# CPN10-2 (10 kDa chaperonin 2, chloroplastic), Arabidopsis thaliana

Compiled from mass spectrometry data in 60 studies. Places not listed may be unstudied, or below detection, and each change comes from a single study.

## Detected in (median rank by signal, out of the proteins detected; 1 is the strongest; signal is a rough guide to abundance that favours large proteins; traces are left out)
- rosette [rank 260 of 3100 (4 studies, 200 to 380)]
- leaf [rank 350 of 2500 (13 studies, middle half 320 to 520)]
- whole plant [rank 490 of 4600 (5 studies, 100 to 1200)]
- seedling (Arabidopsis thaliana with Actinacidiphila bryophytorum) [rank 360 of 2400 (1 study)]
- seedling (Arabidopsis thaliana with Actinacidiphila cocklensis) [rank 400 of 2400 (1 study)]
- seedling [rank 610 of 3800 (19 studies, middle half 370 to 810)]
- cell suspension culture [rank 930 of 4800 (1 study)]
- cultured cells [rank 960 of 3500 (3 studies, 200 to 3200)]
- shoot [rank 1100 of 4100 (6 studies, 130 to 2100)]
- seed [rank 1400 of 4600 (2 studies, 880 to 2000)]
- leaf epidermis (Arabidopsis thaliana with Fusarium graminearum) [rank 1500 of 3600 (1 study)]
- leaf epidermis [rank 2300 of 3700 (1 study)]
- root [rank 3200 of 6100 (4 studies, 1900 to 4300)]

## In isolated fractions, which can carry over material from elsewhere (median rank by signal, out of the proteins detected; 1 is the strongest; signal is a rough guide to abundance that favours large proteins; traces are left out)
- cell suspension culture, soluble fraction [rank 360 of 6000 (1 study)]
- seedling, heat-stable proteome [rank 120 of 650 (1 study)]
- hypocotyl, cytosol [rank 680 of 2900 (1 study)]
- seed, monosomes [rank 1700 of 6300 (1 study)]

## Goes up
- seeds of Arabidopsis thaliana Col-0 | 48 h vs 26 h after imbibition | 4.6× (n=3)
- seeds of Arabidopsis thaliana Col-0 | 72 h vs 48 h after imbibition | 2.7× (n=3)
- whole seedlings of Arabidopsis thaliana Col-0 grown 3 days in the dark | 24 h white light vs 0 h (etiolated) | 1.8× (n=3)
- whole seedlings of Arabidopsis thaliana Col-0 grown 3 days in the dark | 48 h white light vs 0 h (etiolated) | 2.5× (n=3)
- whole seedlings of Arabidopsis thaliana Col-0 grown 3 days in the dark | 72 h white light vs 0 h (etiolated) | 2.1× (n=3)
- whole seedlings of Arabidopsis thaliana Col-0 grown 3 days in the dark | 96 h white light vs 0 h (etiolated) | 1.7× (n=3)

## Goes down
- leaves of 5-week-old Arabidopsis thaliana Col-0 plants | 8 h high light vs normal light | 1.5× (n=4)
- rof1 rof2 double mutant Arabidopsis thaliana seedlings vs wild-type Arabidopsis thaliana seedlings | rof1 rof2 double mutant vs wild type, both at 22 °C | 1.8× (n=3)
- 6-day-old Arabidopsis thaliana Col-0 seedlings | lincomycin vs untreated, in Col-0 | 4.1× (n=3)
- 6-day-old Arabidopsis thaliana gun1-102 mutant seedlings | lincomycin vs untreated, in gun1-102 mutant | 3.7× (n=3)
- Arabidopsis thaliana plants | nitrogen starvation vs control with nitrogen, in atg5 knockout | 1.6× (n=4)
- Arabidopsis thaliana plants | nitrogen starvation vs control with nitrogen, in atg7 knockout | 1.5× (n=4)
- Arabidopsis thaliana plants | nitrogen starvation vs control with nitrogen, in atg8 nine-gene mutant | 1.6× (n=4)

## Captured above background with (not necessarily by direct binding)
- streptavidin-enriched biotinylated proteins from aerial parts of estradiol-induced transgenic Arabidopsis thaliana plants | MKK2-TurboID pull-down vs TurboID alone | quantified only in MKK2-TurboID (n=3)
- streptavidin pull-downs of biotinylated proteins from leaves of Arabidopsis thaliana plants | Tic22-TurboID vs no TurboID, Col-0, normal light | 36× (n=3)